## Colonization with a 14-member human gut microbiota versus germ-free: cecal metabolites of BALB/c mice on a fiber-rich diet

BALB/c mice colonized with a defined community of 14 human gut bacterial strains were compared with germ-free mice, both fed a fiber-rich diet for 40 days. Cationic metabolites in cecal contents were measured by capillary electrophoresis–mass spectrometry to capture bacterial consumption and production.

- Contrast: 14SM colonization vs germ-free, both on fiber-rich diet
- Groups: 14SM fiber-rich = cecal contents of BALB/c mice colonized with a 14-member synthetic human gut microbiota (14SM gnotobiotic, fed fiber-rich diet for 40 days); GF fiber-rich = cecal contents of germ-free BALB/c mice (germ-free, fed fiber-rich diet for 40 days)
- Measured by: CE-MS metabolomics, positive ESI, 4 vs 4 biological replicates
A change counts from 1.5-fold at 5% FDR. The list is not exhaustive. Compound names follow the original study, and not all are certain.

Of 137 compounds tested, 57 were higher and 37 lower in “14SM fiber-rich” than in “GF fiber-rich”.

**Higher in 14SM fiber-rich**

| molecule | fold |
| --- | --- |
| 1-Amino-2-propanol | 58-fold |
| Spermidine | 36-fold |
| Pipecolic acid | 28-fold |
| Ala-Ala | 24-fold |
| gamma-Butyrobetaine | 21-fold |
| Cadaverine | 14-fold |
| S-Adenosylmethionine | 13-fold |
| N8-Acetylspermidine | 12-fold |
| Putrescine | 12-fold |
| N-Acetylputrescine | 11-fold |
| NMN | 11-fold |
| Hydroxyproline | 9.9-fold |
| 5-Hydroxyindoleacetic acid | 9-fold |
| Taurine | 8.1-fold |
| Homoserine | 8-fold |
| N-Acetylornithine | 6.9-fold |
| N1-Acetylspermidine | 6.3-fold |
| ADMA | 5.7-fold |
| Ornithine | 4.7-fold |
| 5'-Methylthioadenosine | 4.6-fold |
| 5-Aminolevulinic acid | 4.6-fold |
| Betaine | 4.6-fold |
| S-Adenosylhomocysteine | 4.4-fold |
| SDMA | 3.8-fold |
| Citrulline | 3.2-fold |
| Acetylcholine | 3.1-fold |
| Pyridoxine | 3-fold |
| 1-Methylnicotinamide | 2.8-fold |
| Guanidinosuccinic acid | 2.8-fold |
| N-Acetylvaline | 2.6-fold |
| Trimethylamine | 2.6-fold |
| Agmatine | 2.4-fold |
| 1-Methylhistamine | 2.4-fold |
| Creatine | 2.3-fold |
| Imidazoleacetic acid | 2.3-fold |
| 3-Methylhistidine | 2.2-fold |
| Allantoin | 2.1-fold |
| N1,N8-Diacetylspermidine | 2.1-fold |
| Pyridoxal | 2-fold |
| N6,N6,N6-Trimethyllysine | 2-fold |
| Indole-3-acetaldehyde | 2-fold |
| Serotonin | 2-fold |
| beta-Alanine | 2-fold |
| Glucosaminic acid | 2-fold |
| Dihydrobiopterin | 1.9-fold |
| 4-Guanidinobutanoic acid | 1.7-fold |
| Sarcosine | 1.7-fold |
| Indole-3-ethanol | 1.6-fold |
| GABA | 1.5-fold |
| 7-Methylguanine | 1.5-fold |

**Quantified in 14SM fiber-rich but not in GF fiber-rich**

| metabolite | replicates detected |
| --- | --- |
| 3-Amino-1,2-propanediol | 4/4 |
| 5-Methyltetrahydrofolic acid | 4/4 |
| alpha-Methylserine | 4/4 |
| Adenine | 4/4 |
| Pyridoxamine | 4/4 |
| N-Acetylhistamine | 4/4 |
| N-Methylalanine | 4/4 |

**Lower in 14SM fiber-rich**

| metabolite | fold |
| --- | --- |
| Asparagine | 37-fold |
| Cystine | 35-fold |
| Urocanic acid | 22-fold |
| DOPA | 15-fold |
| Deoxycytidine | 11-fold |
| Threonine | 8.3-fold |
| Arginine | 7.9-fold |
| Saccharopine | 7.5-fold |
| N-Acetylhistidine | 6.1-fold |
| Leucine | 5.6-fold |
| Deoxyguanosine | 5.5-fold |
| Cytidine | 5.2-fold |
| Tyrosine | 5.1-fold |
| Guanosine | 4.5-fold |
| Isoleucine | 4.4-fold |
| Serine | 3.8-fold |
| Glucosamine | 3.8-fold |
| Thiamine | 3.7-fold |
| Phenylalanine | 3.7-fold |
| Thymine | 3.7-fold |
| Lysine | 3.7-fold |
| Histidine | 3.7-fold |
| Valine | 3.2-fold |
| Hypotaurine | 3.1-fold |
| Cysteine-glutathione disulfide | 2.9-fold |
| N-Acetylglucosylamine | 2.8-fold |
| Gly-Gly | 2.4-fold |
| Tryptophan | 2.4-fold |
| 5-Oxoproline | 2.2-fold |
| Carnitine | 2.1-fold |
| Xanthosine | 1.8-fold |
| O-Succinylhomoserine | 1.8-fold |
| N-Acetylglucosamine | 1.6-fold |

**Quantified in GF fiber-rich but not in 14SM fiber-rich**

| metabolite | replicates detected |
| --- | --- |
| 2'-Deoxyinosine | 4/4 |
| Trimethylamine N-oxide | 4/4 |
| 5-Methyl-2'-deoxycytidine | 4/4 |
| Indole-3-acetic acid | 4/4 |

Polyamines and their acetylated forms, spermidine, putrescine, N-acetylputrescine and N8-acetylspermidine, rise about 11- to 36-fold, along with pipecolic acid and gamma-butyrobetaine. Asparagine, cystine, urocanic acid, DOPA and deoxycytidine drop most, together with threonine, arginine, several other essential amino acids and nucleosides. Trimethylamine N-oxide and indole-3-acetic acid were detected only in germ-free mice.